# psmb3 (Proteasome subunit beta), Danio rerio

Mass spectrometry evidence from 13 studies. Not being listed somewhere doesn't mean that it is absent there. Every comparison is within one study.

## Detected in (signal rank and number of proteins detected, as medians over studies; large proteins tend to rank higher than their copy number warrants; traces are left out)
PAC2 cells  #340 of 6400 (1 study)
endothelial cells  #280 of 2000 (1 study)
embryo  #530 of 5700 (2 studies, 340 to 730)
larva  #480 of 3700 (2 studies, 150 to 800)
testis  #380 of 1100 (1 study)
sperm  #830 of 4700 (1 study)
larval trunk  #1000 of 5700 (1 study)
heart  #620 of 1200 (1 study)
ventricle  #1300 of 5000 (1 study)
atrium  #1400 of 5300 (1 study)
eye  #1400 of 2700 (1 study)

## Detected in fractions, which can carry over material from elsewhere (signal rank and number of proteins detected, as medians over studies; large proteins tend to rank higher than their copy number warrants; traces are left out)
lens, cortex  #350 of 1600 (1 study)
lens, nucleus  #400 of 1500 (1 study)

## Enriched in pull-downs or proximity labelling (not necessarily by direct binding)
AHA-labeled (4 mM, 48 h) vs unlabeled control, in BONCAT (DBCO-agarose click) pull-downs from whole zebrafish larvae: 4.3× (n=3)